Proteome of Dethiobacter alkaliphilus AHT1T grown on hydrogen with thiosulfate [1-222 of 1780]

Dethiobacter alkaliphilus is a haloalkaliphilic bacterium from soda lakes that grows at high pH and salinity and can live chemolithoautotrophically, oxidizing hydrogen while respiring sulfur compounds. The type strain AHT1T was grown anaerobically in a carbonate-buffered medium at pH 9.5 with hydrogen as the electron donor and thiosulfate as the electron acceptor, and whole cells were harvested for shotgun proteomics.

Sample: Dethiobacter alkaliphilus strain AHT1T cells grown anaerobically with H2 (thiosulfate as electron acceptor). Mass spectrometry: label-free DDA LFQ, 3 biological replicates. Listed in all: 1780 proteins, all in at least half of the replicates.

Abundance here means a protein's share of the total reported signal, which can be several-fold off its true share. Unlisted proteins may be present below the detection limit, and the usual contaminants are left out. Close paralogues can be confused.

1. WP_008518966.1, acyl-CoA dehydrogenase family protein [1.2%]
2. WP_008517436.1, cold shock domain-containing protein [0.96%]
3. WP_008515612.1, anaerobic carbon-monoxide dehydrogenase catalytic subunit [0.73%]
4. WP_050780794.1, V-type ATP synthase subunit A [0.72%]
5. WP_008514972.1, bifunctional methylenetetrahydrofolate dehydrogenase/methenyltetrahydrofolate cyclohydrolase FolD [0.68%]
6. WP_008515609.1, acetyl-CoA decarbonylase/synthase complex subunit gamma [0.67%]
7. WP_008517198.1, TAXI family TRAP transporter solute-binding subunit [0.65%]
8. WP_008518968.1, acetyl-CoA C-acyltransferase [0.65%]
9. WP_008516348.1, 50S ribosomal protein L7/L12 [0.63%]
10. WP_008517913.1, formate--tetrahydrofolate ligase [0.62%]
11. WP_008517596.1, basic amino acid ABC transporter substrate-binding protein [0.62%]
12. WP_008517859.1, HU family DNA-binding protein [0.61%]
13. WP_008516702.1, NADH-dependent [0.6%]
14. WP_008515670.1, methionine adenosyltransferase [0.6%]
15. WP_008516800.1, chaperonin GroEL [0.6%]
16. WP_008516168.1, electron transfer flavoprotein subunit beta/FixA family protein [0.59%]
17. WP_008516703.1, NADH-quinone oxidoreductase subunit NuoF [0.58%]
18. WP_008518970.1, 3-hydroxyacyl-CoA dehydrogenase/enoyl-CoA hydratase family protein [0.57%]
19. WP_008516167.1, FAD-binding protein [0.57%]
20. WP_008517745.1, translation elongation factor Ts [0.57%]
21. WP_008516335.1, elongation factor Tu [0.56%]
22. WP_008514747.1, TAXI family TRAP transporter solute-binding subunit [0.56%]
23. WP_008515611.1, acetyl-CoA decarbonylase/synthase complex subunit alpha/beta [0.55%]
24. WP_008516231.1, uroporphyrinogen-III C-methyltransferase [0.52%]
25. WP_008518490.1, NADP-dependent malic enzyme [0.51%]
26. WP_008515604.1, methyltetrahydrofolate cobalamin methyltransferase [0.5%]
27. WP_008514749.1, YlbF family regulator [0.46%]
28. WP_008517195.1, nucleoside-diphosphate kinase [0.44%]
29. WP_008515510.1, RnfABCDGE type electron transport complex subunit B [0.44%]
30. WP_008517895.1, aldehyde ferredoxin oxidoreductase family protein [0.43%]
31. WP_008514801.1, 3-isopropylmalate dehydrogenase [0.43%]
32. WP_008518280.1, flagellin [0.43%]
33. WP_008518137.1, 50S ribosomal protein L25/general stress protein Ctc [0.42%]
34. WP_008516646.1, ABC transporter substrate-binding protein, partial [0.41%]
35. WP_008514971.1, bifunctional 5,10-methylenetetrahydrofolate dehydrogenase/5,10-methenyltetrahydrofolate cyclohydrolase [0.39%]
36. WP_008515606.1, CO dehydrogenase/acetyl-CoA synthase subunit delta [0.39%]
37. WP_008516567.1, V-type ATP synthase subunit B [0.39%]
38. WP_008517702.1, glycine betaine ABC transporter substrate-binding protein [0.38%]
39. WP_008516351.1, 50S ribosomal protein L10 [0.38%]
40. WP_008517377.1, adenylate kinase [0.38%]
41. WP_008517748.1, ribosome recycling factor [0.38%]
42. WP_008516228.1, putative heme d1 biosynthesis radical SAM protein NirJ1 [0.37%]
43. WP_008516295.1, 30S ribosomal protein S5 [0.37%]
44. WP_008514154.1, phosphoglycerate dehydrogenase [0.36%]
45. WP_008516353.1, 50S ribosomal protein L11 [0.35%]
46. WP_008517311.1, elongation factor G [0.35%]
47. WP_008516571.1, V-type ATP synthase subunit E [0.35%]
48. WP_008517384.1, 30S ribosomal protein S6 [0.35%]
49. WP_008514789.1, nicotinate-nucleotide--dimethylbenzimidazole phosphoribosyltransferase [0.34%]
50. WP_008516704.1, (2Fe-2S) ferredoxin domain-containing protein [0.34%]
51. WP_008516016.1, cell division protein FtsZ [0.34%]
52. WP_008517004.1, acyl carrier protein [0.33%]
53. WP_008514791.1, universal stress protein [0.33%]
54. WP_008516273.1, 50S ribosomal protein L17 [0.33%]
55. WP_008516577.1, V-type sodium ATP synthase subunit G [0.32%]
56. WP_143753381.1, flotillin-like protein FloA [0.32%]
57. WP_008516330.1, 50S ribosomal protein L4 [0.32%]
58. WP_008516705.1, NADH-quinone oxidoreductase subunit NuoE [0.31%]
59. WP_243441146.1, 30S ribosomal protein S17 [0.31%]
60. WP_008516799.1, co-chaperone GroES [0.31%]
61. WP_040378999.1, GTP-sensing pleiotropic transcriptional regulator CodY [0.3%]
62. WP_008516320.1, 50S ribosomal protein L22 [0.3%]
63. WP_008514848.1, bifunctional 4-hydroxy-3-methylbut-2-enyl diphosphate reductase/30S ribosomal protein S1 [0.3%]
64. WP_008516325.1, 50S ribosomal protein L2 [0.3%]
65. WP_008516332.1, 50S ribosomal protein L3 [0.29%]
66. WP_008516219.1, glutamate-1-semialdehyde 2,1-aminomutase [0.29%]
67. WP_008514160.1, glutamine ABC transporter substrate-binding protein [0.29%]
68. WP_040378506.1, hydroxylamine reductase [0.28%]
69. WP_008518864.1, preprotein translocase subunit YajC [0.28%]
70. WP_008516309.1, 50S ribosomal protein L24 [0.28%]
71. WP_040379153.1, DivIVA domain-containing protein [0.28%]
72. WP_008516275.1, DNA-directed RNA polymerase subunit alpha [0.28%]
73. WP_008515517.1, electron transport complex subunit RsxC [0.27%]
74. WP_008516341.1, 30S ribosomal protein S12 [0.27%]
75. WP_008517743.1, 30S ribosomal protein S2 [0.27%]
76. WP_008516635.1, homocysteine synthase [0.27%]
77. WP_008516333.1, 30S ribosomal protein S10 [0.27%]
78. WP_008518492.1, Fe-S-containing hydro-lyase [0.27%]
79. WP_008517717.1, isocitrate/isopropylmalate dehydrogenase family protein [0.27%]
80. WP_008517893.1, iron-containing alcohol dehydrogenase [0.26%]
81. WP_008516151.1, 3-deoxy-7-phosphoheptulonate synthase [0.26%]
82. WP_008515004.1, hypothetical protein [0.25%]
83. WP_008515526.1, trigger factor [0.25%]
84. WP_008518313.1, hypothetical protein [0.25%]
85. WP_008514141.1, homoserine dehydrogenase [0.25%]
86. WP_008515857.1, rubrerythrin family protein [0.25%]
87. WP_148225680.1, AbrB/MazE/SpoVT family DNA-binding domain-containing protein [0.25%]
88. WP_008516225.1, putative heme d1 biosynthesis radical SAM protein NirJ2 [0.25%]
89. WP_008516301.1, 30S ribosomal protein S8 [0.25%]
90. WP_008516611.1, class II fructose-bisphosphatase [0.25%]
91. WP_008515527.1, hypothetical protein [0.24%]
92. WP_008515683.1, cold shock domain-containing protein [0.24%]
93. WP_008517496.1, YtxH domain-containing protein [0.24%]
94. WP_008516232.1, hydroxymethylbilane synthase [0.24%]
95. WP_008516337.1, elongation factor G [0.24%]
96. WP_008516297.1, 50S ribosomal protein L18 [0.24%]
97. WP_008515323.1, molecular chaperone DnaK [0.24%]
98. WP_040378839.1, alpha/beta-type small acid-soluble spore protein [0.24%]
99. WP_008515685.1, ribosome-associated translation inhibitor RaiA [0.24%]
100. WP_008517788.1, polyribonucleotide nucleotidyltransferase [0.24%]
101. WP_008516308.1, 50S ribosomal protein L5 [0.24%]
102. WP_008515514.1, FMN-binding protein [0.23%]
103. WP_040379305.1, rubrerythrin [0.23%]
104. WP_008516323.1, 30S ribosomal protein S19 [0.23%]
105. WP_008519009.1, Flp pilus assembly protein CpaB [0.23%]
106. WP_040378491.1, P-loop NTPase [0.22%]
107. WP_008518487.1, FAD-binding protein [0.22%]
108. WP_008516277.1, 30S ribosomal protein S4 [0.22%]
109. WP_008518165.1, indolepyruvate ferredoxin oxidoreductase subunit alpha [0.22%]
110. WP_008518071.1, 2-oxoacid:acceptor oxidoreductase family protein [0.22%]
111. WP_008515601.1, methylenetetrahydrofolate reductase C-terminal domain-containing protein [0.22%]
112. WP_008516294.1, 50S ribosomal protein L30 [0.22%]
113. WP_008516315.1, 50S ribosomal protein L29 [0.22%]
114. WP_008514669.1, AIR synthase-related protein [0.22%]
115. WP_008516191.1, 6-bladed beta-propeller [0.22%]
116. WP_008516638.1, 3-phosphoserine/phosphohydroxythreonine transaminase [0.21%]
117. WP_008518131.1, septation regulator SpoVG [0.21%]
118. WP_008515524.1, ATP-dependent Clp endopeptidase proteolytic subunit ClpP [0.21%]
119. WP_008516318.1, 30S ribosomal protein S3 [0.21%]
120. WP_008519295.1, thioredoxin [0.21%]
121. WP_008516982.1, 50S ribosomal protein L28 [0.21%]
122. WP_008515434.1, hypothetical protein [0.21%]
123. WP_008516725.1, ABC transporter substrate-binding protein [0.21%]
124. WP_008516339.1, 30S ribosomal protein S7 [0.21%]
125. WP_008517926.1, flavodoxin family protein [0.2%]
126. WP_008513743.1, DUF1858 domain-containing protein [0.2%]
127. WP_008516570.1, V-type ATP synthase subunit C [0.2%]
128. WP_008517722.1, hypothetical protein [0.2%]
129. WP_050780784.1, DNA-directed RNA polymerase subunit beta [0.2%]
130. WP_008517317.1, ketol-acid reductoisomerase [0.2%]
131. WP_008516632.1, MBL fold metallo-hydrolase [0.2%]
132. WP_008516732.1, hypothetical protein [0.2%]
133. WP_008518973.1, MarR family transcriptional regulator [0.2%]
134. WP_008516299.1, 50S ribosomal protein L6 [0.2%]
135. WP_008516267.1, 30S ribosomal protein S9 [0.19%]
136. WP_008517689.1, 6,7-dimethyl-8-ribityllumazine synthase [0.19%]
137. WP_008516237.1, cytochrome c biogenesis protein ResB [0.19%]
138. WP_008516278.1, 30S ribosomal protein S11 [0.19%]
139. WP_008516352.1, 50S ribosomal protein L1 [0.19%]
140. WP_008518647.1, DegV family protein [0.19%]
141. WP_008517563.1, long-chain fatty acid--CoA ligase [0.19%]
142. WP_008516718.1, AbrB/MazE/SpoVT family DNA-binding domain-containing protein [0.19%]
143. WP_040379181.1, 4Fe-4S dicluster domain-containing protein [0.19%]
144. WP_008516926.1, rhodanese-like domain-containing protein [0.18%]
145. WP_040379076.1, IMP dehydrogenase [0.18%]
146. WP_008515782.1, catalase/peroxidase HPI [0.18%]
147. WP_008516753.1, cysteine synthase A [0.18%]
148. WP_008516686.1, ABC transporter substrate-binding protein [0.18%]
149. WP_008516221.1, AsnC family transcriptional regulator [0.18%]
150. WP_008516785.1, FAD-binding protein [0.18%]
151. WP_008516989.1, DegV family protein [0.18%]
152. WP_008514033.1, zinc-ribbon domain containing protein [0.18%]
153. WP_008516687.1, hypothetical protein [0.18%]
154. WP_008518069.1, thiamine pyrophosphate-dependent enzyme [0.17%]
155. WP_008514176.1, histidinol-phosphate transaminase [0.17%]
156. WP_008517352.1, protein jag [0.17%]
157. WP_008516327.1, 50S ribosomal protein L23 [0.17%]
158. WP_008516317.1, 50S ribosomal protein L16 [0.17%]
159. WP_008516640.1, pyridoxal phosphate-dependent aminotransferase [0.17%]
160. WP_008516193.1, tetratricopeptide repeat protein [0.17%]
161. WP_008516569.1, V-type ATP synthase subunit F [0.17%]
162. WP_008515817.1, universal stress protein [0.17%]
163. WP_008515743.1, type I glyceraldehyde-3-phosphate dehydrogenase [0.17%]
164. WP_008516280.1, 30S ribosomal protein S13 [0.17%]
165. WP_008517457.1, glutathione ABC transporter substrate-binding protein [0.17%]
166. WP_008517962.1, glutaredoxin family protein [0.17%]
167. WP_008517226.1, universal stress protein [0.16%]
168. WP_008518494.1, fumarate hydratase [0.16%]
169. WP_196776626.1, 4-hydroxy-tetrahydrodipicolinate synthase [0.16%]
170. WP_008517190.1, adenosylhomocysteinase [0.16%]
171. WP_008518163.1, indolepyruvate oxidoreductase subunit beta [0.16%]
172. WP_008517848.1, SurA N-terminal domain-containing protein [0.16%]
173. WP_008517775.1, translation initiation factor IF-2 [0.16%]
174. WP_008516566.1, V-type ATP synthase subunit D [0.16%]
175. WP_008516311.1, 50S ribosomal protein L14 [0.15%]
176. WP_008518404.1, cell division protein SepF [0.15%]
177. WP_008518169.1, ACT domain-containing protein [0.15%]
178. WP_008516832.1, bifunctional phosphoribosylaminoimidazolecarboxamide formyltransferase/IMP cyclohydrolase [0.15%]
179. WP_008513732.1, methyl-accepting chemotaxis protein [0.15%]
180. WP_008516268.1, 50S ribosomal protein L13 [0.15%]
181. WP_008517497.1, hypothetical protein [0.15%]
182. WP_040378943.1, pyridoxal 5-phosphate synthase lyase subunit PdxS [0.15%]
183. WP_008516005.1, transcriptional regulator NrdR [0.15%]
184. WP_008518372.1, response regulator [0.15%]
185. WP_161598016.1, LPXTG cell wall anchor domain-containing protein [0.15%]
186. WP_008516874.1, copper ion binding protein [0.15%]
187. WP_008516773.1, methylmalonyl-CoA carboxyltransferase [0.15%]
188. WP_008517029.1, 50S ribosomal protein L19 [0.14%]
189. WP_008515709.1, M23 family metallopeptidase [0.14%]
190. WP_008515472.1, septum site-determining protein MinD [0.14%]
191. WP_008518362.1, redox-sensing transcriptional repressor Rex [0.14%]
192. WP_008516377.1, thioesterase family protein [0.14%]
193. WP_040378514.1, 50S ribosomal protein L27 [0.14%]
194. WP_008517787.1, 30S ribosomal protein S15 [0.14%]
195. WP_008517343.1, DNA polymerase III subunit beta [0.14%]
196. WP_008516557.1, hypothetical protein [0.14%]
197. WP_008515305.1, 30S ribosomal protein S21 [0.14%]
198. WP_008514903.1, RidA family protein [0.14%]
199. WP_008514728.1, anaerobic nitric oxide reductase flavorubredoxin [0.14%]
200. WP_008516227.1, porphobilinogen synthase [0.14%]
201. WP_008516207.1, hypothetical protein [0.14%]
202. WP_008517452.1, DEAD/DEAH box helicase [0.14%]
203. WP_008518947.1, alanine--tRNA ligase [0.13%]
204. WP_008515599.1, methylenetetrahydrofolate reductase [0.13%]
205. WP_008519122.1, acyl-CoA dehydrogenase [0.13%]
206. WP_008517385.1, single-stranded DNA-binding protein [0.13%]
207. WP_008517578.1, 4Fe-4S dicluster domain-containing protein [0.13%]
208. WP_008516922.1, transketolase [0.13%]
209. WP_008518073.1, ferredoxin family protein [0.13%]
210. WP_008515519.1, valine--tRNA ligase [0.13%]
211. WP_008514843.1, Glu/Leu/Phe/Val dehydrogenase [0.13%]
212. WP_008516346.1, DNA-directed RNA polymerase subunit beta [0.13%]
213. WP_008514978.1, sulfide/dihydroorotate dehydrogenase-like FAD/NAD-binding protein [0.13%]
214. WP_008516189.1, cytochrome c3 family protein [0.13%]
215. WP_008517726.1, glutamate 2,3-aminomutase [0.13%]
216. WP_008515202.1, hypothetical protein [0.13%]
217. WP_008516767.1, ADP-forming succinate--CoA ligase subunit beta [0.13%]
218. WP_008516771.1, cobalamin B12-binding domain-containing protein [0.13%]
219. WP_008516735.1, NADH-quinone oxidoreductase subunit NuoF [0.12%]
220. WP_008517206.1, PFL family protein [0.12%]
221. WP_008513728.1, aconitate hydratase [0.12%]
222. WP_008515144.1, hypothetical protein [0.12%]

The most abundant proteins include several subunits of the carbon monoxide dehydrogenase/acetyl-CoA synthase complex together with formate–tetrahydrofolate ligase, methylenetetrahydrofolate dehydrogenase and a methyltetrahydrofolate methyltransferase, the core of the Wood–Ljungdahl pathway of CO2 fixation that suits autotrophic growth on hydrogen. Fatty acid beta-oxidation enzymes, V-type ATP synthase subunits and an Rnf complex subunit also rank high alongside the usual ribosomal proteins, elongation factors and GroEL.